## CD36 – Platelet glycoprotein 4 in Homo sapiens

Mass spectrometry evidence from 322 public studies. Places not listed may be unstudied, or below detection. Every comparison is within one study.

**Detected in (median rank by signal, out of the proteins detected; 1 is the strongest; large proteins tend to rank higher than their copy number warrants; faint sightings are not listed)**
  cultured adipocytes — no. 19 of 6000 (1 study)
  thoracic aorta — no. 120 of 6800 (1 study)
  SW48 cells — no. 84 of 3400 (1 study)
  subcutaneous adipose tissue — no. 100 of 3100 (4 studies, 33 to 140)
  right ventricle myocardium — no. 120 of 2600 (1 study)
  platelets — no. 140 of 3100 (7 studies, 27 to 380)
  visceral adipose tissue — no. 130 of 2300 (3 studies, 46 to 140)
  skull bone marrow — no. 200 of 4300 (1 study)
  skull — no. 220 of 4200 (2 studies, 140 to 290)
  interventricular septum — no. 280 of 5400 (1 study)
  cerebral thrombus — no. 91 of 530 (1 study)
  breast milk — no. 85 of 460 (1 study)
  breast — no. 200 of 2600 (5 studies, 87 to 720)
  vertebra — no. 300 of 5700 (1 study)
  myocardium — no. 250 of 2800 (1 study)
  blood — no. 280 of 3400 (1 study)
  adipocytes — no. 300 of 3700 (2 studies, 31 to 570)
  pelvis — no. 370 of 5400 (1 study)
  mammary gland — no. 160 of 950 (1 study)
  left ventricle — no. 400 of 5000 (5 studies, 200 to 550)
  blood platelets — no. 290 of 2600 (4 studies, 100 to 470)
  occipital artery — no. 380 of 4200 (1 study)
  temporal artery — no. 380 of 4200 (1 study)
  mural thrombus — no. 260 of 1700 (1 study)
  heart — no. 380 of 3500 (4 studies, 240 to 660)
  vertebra bone marrow — no. 480 of 5400 (1 study)
  right atrial appendage — no. 410 of 3900 (1 study)
  peritoneum — no. 120 of 320 (1 study)
  left atrium — no. 530 of 5300 (1 study)
  carotid atherosclerotic plaque — no. 490 of 4400 (1 study)
  heart left ventricle — no. 410 of 3100 (5 studies, 350 to 470)
  vertebral bone marrow — no. 210 of 760 (1 study)
  pelvis bone marrow — no. 600 of 5500 (1 study)
  feces — no. 200 of 610 (1 study)
  hematopoietic stem cells — no. 520 of 3500 (1 study)
  brown adipocytes — no. 510 of 3100 (1 study)
  adipose tissue mast cells — no. 530 of 3000 (1 study)
  adipose-derived stem cells — no. 540 of 3100 (1 study)
  right atrium — no. 710 of 5200 (2 studies, 550 to 870)
  microglia — no. 840 of 7200 (1 study)
  left ventricle myocardium — no. 510 of 2700 (3 studies, 160 to 710)
  left atrial appendage — no. 490 of 2200 (1 study)
  thrombus — no. 450 of 1800 (2 studies, 87 to 810)
  soleus muscle — no. 770 of 4700 (2 studies, 530 to 1000)
  monocyte-derived macrophages — no. 800 of 5000 (8 studies, middle half 550 to 1200)
  peripheral blood mononuclear cells — no. 900 of 5900 (5 studies, 340 to 3200)
  leukocytes — no. 350 of 880 (1 study)
  sonicate fluid — no. 630 of 2700 (1 study)
  intermediate monocytes — no. 780 of 4100 (1 study)
  lung fibroblasts on scaffold — no. 240 of 390 (1 study)
  skeletal muscle fibers — no. 550 of 2000 (6 studies, 220 to 1300)
  urothelial tumoroids — no. 770 of 3800 (1 study)
  skeletal muscle — no. 590 of 2100 (16 studies, middle half 500 to 700)
  bone marrow reticulocytes — no. 540 of 1700 (1 study)
  urothelial tumor cells — no. 820 of 3700 (1 study)
  lymph node perfusate — no. 530 of 1500 (1 study)
  chorionic villi — no. 540 of 1500 (1 study)
  lung — no. 950 of 4600 (6 studies, 220 to 5200)
  pericytes (Homo sapiens with Human immunodeficiency virus 1 with Severe acute respiratory syndrome coronavirus 2) — no. 1100 of 6500 (1 study)
  cardiac fibroblasts — no. 880 of 3900 (1 study)
  femoral artery — no. 860 of 3600 (1 study)
  type 1 skeletal muscle fibers — no. 620 of 1900 (1 study)
  monocytes — no. 780 of 2900 (4 studies, 490 to 1500)
  pericytes (Homo sapiens with Severe acute respiratory syndrome coronavirus 2) — no. 1200 of 6500 (1 study)
  CHP-212 cells — no. 660 of 1900 (1 study)
  skin organoid epidermis — no. 1300 of 7100 (1 study)
  skin — no. 910 of 3600 (8 studies, middle half 690 to 1900)
  3D bone model — no. 950 of 3300 (1 study)
  dermis — no. 650 of 1500 (2 studies, 450 to 850)
  jejunal mucosa — no. 1300 of 6400 (1 study)
  pericytes — no. 1300 of 6500 (1 study)
  hepatic stellate cells — no. 1300 of 6400 (1 study)
  cardiac microtissue — no. 980 of 3300 (1 study)
  synovial membrane — no. 1400 of 7000 (1 study)
  intestine — no. 820 of 2200 (1 study)
  monocytes (Homo sapiens with Zika virus) — no. 960 of 2800 (1 study)
  AML blasts — no. 1400 of 5800 (2 studies, 1200 to 1600)
  amniotic fluid — no. 770 of 1700 (2 studies, 420 to 1100)
  imBMEP-A cells — no. 1100 of 3500 (1 study)
  peripheral blood leukemia cells — no. 1500 of 5600 (3 studies, 870 to 1900)
  U937 cells — no. 1400 of 4900 (5 studies, 1200 to 2700)
  iPSC-derived macrophages — no. 1400 of 4500 (4 studies, 300 to 1600)
  placental villi — no. 1200 of 3200 (1 study)
  macrophages — no. 1300 of 3600 (2 studies, 1200 to 1300)
  blood plasma — no. 710 of 1100 (2 studies, 660 to 760)
  placental villi (Homo sapiens with Zika virus) — no. 1200 of 3200 (1 study)
  HEL92.1.7 cells — no. 1700 of 5800 (1 study)
  CD34+ bone marrow cells — no. 1400 of 4100 (1 study)
  92-1 cells — no. 1200 of 2900 (1 study)
  meninges — no. 1200 of 3100 (1 study)
  THP-1 macrophages — no. 1500 of 4800 (9 studies, middle half 840 to 1700)
  jejunal enterocytes — no. 1700 of 6200 (1 study)
  muscle-tendon tissue — no. 1300 of 3000 (1 study)
  MV4-11 cells — no. 1700 of 5500 (4 studies, 1300 to 4600)
  type 2 skeletal muscle fibers — no. 1000 of 1900 (1 study)
  metastatic pancreatic ductal adenocarcinoma tumor — no. 2000 of 7000 (1 study)
  MDA-MB-415 cells — no. 1600 of 4000 (1 study)
  UT-7 cells — no. 1900 of 5900 (1 study)
  melanoma — no. 2000 of 6100 (2 studies, 1800 to 2200)
  skeletal muscle myotubes — no. 1500 of 3600 (1 study)
  organotypic epidermis — no. 2100 of 6700 (1 study)
  craniopharyngioma — no. 1900 of 5300 (1 study)
  AML cells — no. 2100 of 6300 (2 studies, 1600 to 2600)
  paraganglioma — no. 1600 of 3500 (1 study)
  iPSC-derived microglia — no. 1800 of 4800 (4 studies, 750 to 2500)
  nasal mucosa — no. 1700 of 4000 (1 study)
  SET-2 cells — no. 2100 of 5900 (1 study)
  Burkitt lymphoma tumor — no. 1900 of 4900 (1 study)
  colon submucosa/wall — no. 1500 of 3000 (1 study)
  surgical drain fluid — no. 1100 of 1700 (1 study)
  exocrine pancreas — no. 2300 of 6700 (1 study)
  OCI-AML3 cells — no. 1900 of 4300 (3 studies, 1300 to 2400)
  circulating osteoprogenitor cells — no. 1500 of 2900 (1 study)
  Tig120 fibroblasts — no. 1700 of 3500 (1 study)
  colon mucosa — no. 2000 of 4600 (2 studies, 2000 to 2100)
  mitral valve — no. 1600 of 3000 (1 study)
  liver — no. 2100 of 4900 (15 studies, middle half 1900 to 2500)
  trigeminal ganglion — no. 1500 of 2300 (1 study)
  HEL cells — no. 2300 of 5500 (1 study)
  peripheral blood AML blasts — no. 2400 of 5500 (1 study)
  infrarenal aorta — no. 1600 of 2300 (1 study)
  bronchoalveolar lavage fluid — no. 2200 of 4600 (1 study)
  CD34+ hematopoietic stem/progenitor cells — no. 2700 of 7000 (1 study)
  leukemic stem/progenitor cells — no. 2900 of 7800 (1 study)
  alveolar type 2 epithelial cells — no. 1700 of 2600 (1 study)
  CD4+CCR6+ T cells — no. 2400 of 5000 (1 study)
  thyroid gland — no. 2200 of 4100 (2 studies, 2000 to 2300)
  Merkel cell carcinoma xenograft tumor (Homo sapiens with Mus musculus) — no. 3600 of 11000 (1 study)
  breast tumor — no. 2400 of 4800 (2 studies, 1400 to 3500)
  colon — no. 2300 of 4400 (3 studies, 1600 to 2700)
  THP-1 cells (Homo sapiens with Mycobacterium marinum) — no. 2000 of 3100 (1 study)
  colorectal tumor — no. 3600 of 10000 (1 study)
  liver sinusoidal endothelial cells — no. 3000 of 6800 (1 study)
  peripheral blood leukocytes — no. 2400 of 4100 (1 study)
  THP-1 macrophages (Homo sapiens with Vaccinia virus) — no. 3100 of 7200 (1 study)
  iPSC-derived cardioids — no. 2500 of 4600 (1 study)
  ileum — no. 2300 of 3500 (1 study)
  MEL202 R625G-DEG cells — no. 3600 of 7900 (1 study)
  pancreatic islets — no. 3100 of 5800 (2 studies, 3000 to 3100)
  bile duct — no. 2800 of 4600 (1 study)
  monocyte-derived mature dendritic cells — no. 2500 of 3900 (1 study)
  pancreas — no. 3000 of 5500 (2 studies, 2900 to 3200)
  monocyte-derived mature dendritic cells (Homo sapiens with Human alphaherpesvirus 2) — no. 2600 of 3900 (1 study)
  mature monocyte-derived dendritic cells (Homo sapiens with human herpesvirus 2) — no. 2600 of 3800 (1 study)
  urinary bladder — no. 2800 of 4600 (1 study)
  K562 cells — no. 3700 of 7900 (2 studies, 3700 to 3800)
  iPSC-derived midbrain dopaminergic neurons — no. 3500 of 6800 (2 studies, 2900 to 4000)
  mature monocyte-derived dendritic cells — no. 2600 of 3800 (1 study)
  iPSC-derived dopaminergic neurons — no. 4000 of 8800 (1 study)
  mobilized peripheral blood CD34+ cells — no. 3900 of 8300 (1 study)
  exocrine pancreas parenchyma — no. 3400 of 5900 (1 study)
  acute myeloid leukemia cells — no. 3000 of 4300 (1 study)
  EOL-1 cells — no. 3500 of 5900 (1 study)
  ovarian tumor — no. 4400 of 8900 (1 study)
  SKM-1 cells — no. 3700 of 6000 (1 study)
  kidney cortex — no. 3800 of 6200 (1 study)
  adrenal gland — no. 3900 of 6300 (3 studies, 730 to 4600)
  pleura — no. 3700 of 5500 (1 study)
  head and neck squamous cell carcinoma tumor — no. 4700 of 9200 (1 study)
  colon organoids — no. 4200 of 6800 (1 study)
  SK-MEL-28 cells — no. 5300 of 11000 (1 study)
  TEX cells — no. 4200 of 6800 (1 study)
  liver endothelial cells — no. 4700 of 8400 (1 study)
  SIG-M5 cells — no. 4100 of 5800 (1 study)
  pancreatic tumor — no. 4900 of 8200 (2 studies, 3700 to 6100)
  colon goblet cells — no. 4600 of 6800 (1 study)
  HAP1 cells — no. 4700 of 7100 (3 studies, 4700 to 6300)
  HepG2 cells — no. 5200 of 8400 (4 studies, 2400 to 5700)
  pancreatic neuroendocrine neoplasm — no. 4800 of 7000 (1 study)
  MCF7 and T47D cells — no. 5100 of 7400 (1 study)
  iPSC-derived neural cells — no. 5600 of 8300 (1 study)

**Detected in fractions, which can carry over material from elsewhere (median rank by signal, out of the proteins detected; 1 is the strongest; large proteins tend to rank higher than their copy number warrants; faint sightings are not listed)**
  adipocytes, mitochondria — no. 25 of 2000 (1 study)
  adipocytes, extracellular vesicles — no. 19 of 920 (1 study)
  stromal vascular fraction, extracellular vesicles — no. 21 of 390 (1 study)
  bone marrow, extracellular vesicles — no. 37 of 950 (1 study)
  monocytes, cell surface — no. 37 of 500 (1 study)
  platelets, extracellular vesicles — no. 42 of 570 (2 studies, 41 to 44)
  milk, extracellular vesicles — no. 23 of 140 (1 study)
  amniotic fluid, extracellular vesicles — no. 140 of 3400 (3 studies, 85 to 190)
  THP-1 cells, cell surface — no. 62 of 540 (1 study)
  breast adipose tissue, extracellular vesicles — no. 130 of 2300 (1 study)
  blood plasma, extracellular vesicles — no. 100 of 940 (8 studies, middle half 67 to 170)
  omentum, extracellular matrix — no. 120 of 730 (1 study)
  platelets, secretome — no. 220 of 1900 (1 study)
  blood plasma, depleted of abundant proteins — no. 320 of 3500 (2 studies, 180 to 460)
  EBV B lymphoblastoid cells, cell surface — no. 280 of 2700 (1 study)
  lung, extracellular vesicles — no. 260 of 1800 (1 study)
  CD14+ monocytes, cell surface — no. 150 of 500 (1 study)
  MCF10A cells, extracellular vesicles — no. 320 of 2100 (1 study)
  glioblastoma cells, mitochondria-associated membranes — no. 640 of 7500 (1 study)
  ascites, extracellular vesicles — no. 500 of 2900 (1 study)
  appendix, lysosome-enriched fraction — no. 460 of 2100 (1 study)
  lung, soluble fraction — no. 480 of 2300 (1 study)
  lung adenocarcinoma cell lines, membranes — no. 580 of 2200 (1 study)
  plasma cells, cell surface — no. 800 of 3500 (1 study)
  liver, microsomes — no. 1100 of 3800 (1 study)
  metastatic melanoma tissue, extracellular vesicles — no. 1500 of 6000 (1 study)

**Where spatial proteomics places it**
  plasma membrane — liver, SGBS adipocytes

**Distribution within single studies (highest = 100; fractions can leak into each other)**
  HCC1569 cells 100, HCC1937 cells 24, BT-549 cells 15, SK-BR-3 cells 12, down to HCC1187 cells 10
  EBV B lymphoblastoid cells cell surface 100, SUP-B15 cells cell surface 1, SEM cells cell surface 1
  U-937 cells 100, HEL92.1.7 cells 73, OCI-AML3 cells 62, UT-7 cells 56, down to MV4-11 cells 5
  Kasumi-10 cells 100, RCH-ACV cells 37, ALL-SIL cells 14, MOLT-14 cells 13, down to P30-OHKUBO cells 2
  HuH-1 cells 100, HepG2 cells 12, Hep3B cells 1, SNU-387 cells 1
  HuH-1 cells 100, HepG2 cells 11, Hep3B cells 1, SNU-387 cells 1
  bone marrow reticulocytes 100
  NOMO-1 cells 100, MOLM-16 cells 82, K562 cells 10

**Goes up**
  plasma-derived extracellular vesicles from patients with visceral leishmaniasis | 3 months after liposomal amphotericin B treatment vs active disease before treatment | 2-fold (n=3, technical repeats)
  human bone marrow-derived mesenchymal stromal cells expanded in culture | adipogenic differentiation (14 days) vs undifferentiated | 10-fold (n=5)
  engineered cardiac microtissues from human embryonic stem cell-derived cardiomyocytes and fibroblasts | hESC-macrophage engraftment vs no macrophages, day 3 | 1.6-fold (n=7)
  engineered cardiac microtissues from human embryonic stem cell-derived cardiomyocytes and fibroblasts | hESC-macrophage engraftment vs no macrophages, day 14 | 1.8-fold (n=9)
  normal human dermal fibroblasts cultured in vitro | conversion into adipocyte-like cells vs non-converted fibroblasts | 18-fold (n=6)
  adipocytes differentiated in culture from stromal vascular fraction cells of human subcutaneous adipose tissue | rosiglitazone vs solvent control | 12-fold (n=7)
  CD34-positive hematopoietic stem cells from mobilized peripheral blood of healthy donors, expanded in vitro | 14 days on 3D PDMS scaffolds vs day 0 | 2.6-fold (n=4)
  human hematopoietic stem cells cultured ex vivo | day 11 vs day 7 of culture | 2.2-fold (n=4)
  human HepG2 cells | JMJD5 knockout vs wild type | 2.1-fold (n=3)
  human embryonic stem cell-derived skeletal muscle myotubes (GENEA016 line) differentiated in culture | follistatin vs untreated | 2.1-fold (n=3)
  human imBMEP-A immortalized bone marrow erythroid progenitor cells | day 7 vs day 0 of differentiation | 1.7-fold (n=8)
  human iPSC-derived NGN2-induced glial-free excitatory neurons (igNeurons) differentiated from iPSCs | day 40 neurons vs undifferentiated iPSCs | quantified only in Day 40 (n=3)
  infrarenal abdominal aorta tissue from human adults | aneurysm tissue without thrombus vs control aorta | 17-fold (n=5)
  human iPSC-derived cardiomyocytes | day 60 vs day 5 of maturation, wild type | quantified only in WT day 60 flat (n=3)
  exosomes from human K562 chronic myeloid leukemia cells | imatinib-resistant K562IR vs imatinib-sensitive K562 | quantified only in resistant (n=5)
  lysosomes isolated by Lyso-IP from human K562 CRISPRi cells (total lysosomal extract) | ATP6V1E1 knockdown vs non-targeting control | 2.6-fold (n=3)
  human K562 chronic myeloid leukemia cells and their imatinib-resistant derivative ImR | imatinib-resistant ImR vs parental K562, both drug-free | 4.1-fold (n=4)
  fresh-frozen tumour tissue from patients with liver or bile duct cancers | hepatocellular carcinoma vs intrahepatic cholangiocarcinoma on normal liver | 7.9-fold (n=6)
  human macrophages cultured on type I collagen | M2a vs M1 polarization, both in 2D culture | 2.9-fold (n=2)
  human MCF7 breast cancer cells | tamoxifen-resistant (TAMR) cells with 4-hydroxytamoxifen vs parental cells in normal medium | quantified only in TAMR (n=3)
  human MO3.13 oligodendroglial cell line | PMA (96 h) vs untreated | quantified only in PMA 96 h (n=3)
  primary human monocyte-derived macrophages differentiated in vitro from blood CD14+ monocytes | M2a (M-CSF, then IL-4 and IL-13) vs M1 (GM-CSF, then LPS and IFN-γ) | 4.7-fold (n=4)
  primary human monocyte-derived macrophages differentiated in vitro from blood CD14+ monocytes | M2c (M-CSF, then IL-10) vs M1 (GM-CSF, then LPS and IFN-γ) | 4.7-fold (n=4)
  primary human myotubes differentiated in culture from skeletal muscle myoblasts in serum-free medium | IGF1 supplementation vs none, day 5 of differentiation | 1.6-fold (n=4)
  primary human myotubes differentiated in culture from skeletal muscle myoblasts in serum-free medium | day 10 vs day 1 of differentiation, without IGF1 | 2.6-fold (n=4)
  primary human myotubes differentiated in culture from skeletal muscle myoblasts in serum-free medium | day 10 vs day 1 of differentiation, with IGF1 | 3.5-fold (n=4)
  in vitro differentiated human SGBS adipocytes | 10 µM TBBPA vs DMSO (8 days) | 1.9-fold (n=4)
  full-thickness skin biopsies from leg wounds of healthy older adults | 2 days after wounding vs 1 day after wounding | 1.7-fold (n=14)
  PMA-differentiated human THP-1 macrophages | MVA infection (12 h) vs mock-infected (12 h) | 1.4-fold (n=2)
  PMA-differentiated human THP-1 macrophages vs human THP-1 cells | PMA-differentiated M0 macrophages vs undifferentiated THP-1 monocytes | quantified only in M0 (n=3)
  human U1 promonocytic cells latently infected with HIV-1 | prostratin vs untreated | 2.6-fold (n=3)
  tissue-engineered human veins | reconditioning with whole blood vs decellularized | 4.4-fold (n=15)
  human WI-38 fibroblast cells | aging vs control | 11-fold

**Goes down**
  surgically resected breast tissue from patients with triple-negative breast cancer | triple-negative breast tumor vs matched adjacent non-tumor tissue | 23-fold (n=9)
  extracellular vesicles isolated from the interstitium of human colon tissue | colon tumour vs non-tumour mucosa | 2.5-fold (n=10)
  colon tissue from colorectal cancer patients | colorectal cancer tumor vs adjacent normal tissue | 2-fold (n=45)
  FACS-sorted erythroid cells from in vitro differentiation of human CD34+ hematopoietic stem and progenitor cells | orthochromatic stage vs polychromatophilic stage | 2-fold (n=4)
  microdissected parenchymal regions of pancreas from pancreatic ductal adenocarcinoma patients | neoplastic parenchyma vs histologically healthy acinar parenchyma | 10-fold (n=9)
  macrophages differentiated from human induced pluripotent stem cells | IFNγ plus LPS (48 h) vs untreated | 2.7-fold (n=3)
  macrophages differentiated from human induced pluripotent stem cells | IFNγ plus LPS vs IL-4 (48 h) | 2.1-fold (n=3)
  lysosomes isolated by Lyso-IP from human K562 CRISPRi cells (total lysosomal extract) | MYLIP knockdown vs non-targeting control | 1.6-fold (n=3)
  liver tissue from patients with hepatocellular carcinoma | hepatocellular carcinoma tumor vs adjacent non-tumor tissue | 2.2-fold (n=124)
  lung tissue biopsies from adult patients | idiopathic pulmonary fibrosis vs control | 4.4-fold (n=11)
  lung tissue of non-small cell lung cancer patients | lung tumor vs normal tumor-adjacent tissue | 6.5-fold (n=25)
  soluble protein fraction of human lung tissue | idiopathic pulmonary fibrosis vs non-ILD control | 6.5-fold (n=5)
  membrane proteins from human lung adenocarcinoma cell lines | CL1-5 cell line vs CL1-0 cell line | quantified only in CL1-0 (n=3)
  monocyte-derived myeloid cells from healthy human blood donors vs monocytes from healthy human blood donors | M1 macrophages vs monocytes | 3.5-fold (n=3)
  monocyte-derived myeloid cells from healthy human blood donors vs monocytes from healthy human blood donors | M2 macrophages vs monocytes | 2-fold (n=3)
  in vitro polarized macrophages derived from blood monocytes of healthy donors | M1 polarization (LPS + IFN-gamma) vs M2 polarization (IL-4 + IL-13) | 6.8-fold (n=3)
  monocyte-derived myeloid cells from healthy human blood donors | CAF-induced MDSC vs immature dendritic cells | 1.6-fold (n=3)
  human OCI-AML3 acute myeloid leukemia cells with doxycycline-induced sgRNA expression | ALAS1 sgRNA vs scrambled sgRNA, 4 days after doxycycline | 1.8-fold (n=4)
  right ventricular myocardium of human hearts | HFrEF with right ventricular dysfunction vs non-failing donor hearts | 1.6-fold (n=10)
  sonicate fluid from arthroplasty components removed at revision surgery from people | periprosthetic joint infection vs non-infectious arthroplasty failure | 2.1-fold (n=24)
  PMA-differentiated human THP-1 macrophages | LPS + IFNγ (48 h) vs PBS control | 2.7-fold (n=4)

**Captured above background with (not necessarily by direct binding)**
  anti-galectin-9 immunoprecipitates from human monocyte-derived dendritic cells vs anti-IgG isotype control immunoprecipitates from human monocyte-derived dendritic cells | galectin-9 IP vs isotype IgG IP | quantified only in Gal9 IP (n=3)

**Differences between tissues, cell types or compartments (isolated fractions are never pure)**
  Homo sapiens extracellular vesicles | adipocyte-fraction EVs vs stromal vascular fraction EVs | 1.7-fold higher (n=11)
  Homo sapiens | HepG2 cells vs PH5CH hepatocytes | quantified only in HepG2 (n=3)
  Homo sapiens | monocytes vs CD8+ T cells | 30-fold higher (n=4)
  Homo sapiens | type 2 vs type 1 fibres, before training | 2.2-fold lower (n=4)